== CHSY1 Hexosyltransferase in Gallus gallus ==

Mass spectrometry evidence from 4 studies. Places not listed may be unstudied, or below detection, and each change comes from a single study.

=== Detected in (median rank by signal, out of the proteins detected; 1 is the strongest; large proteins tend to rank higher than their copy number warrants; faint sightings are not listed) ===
• embryonic fibroblasts: #1500 of 2300 (1 study)
• midbrain: #2600 of 5800 (1 study)
• chondrogenic micromass culture: #3800 of 5900 (1 study)

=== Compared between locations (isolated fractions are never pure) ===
• migrasomes (collagen) vs cell body — Gallus gallus embryo cells — 3-fold higher (n=3)
• migrasomes (trypsin) vs cell body — Gallus gallus embryo cells — 2.4-fold higher (n=2)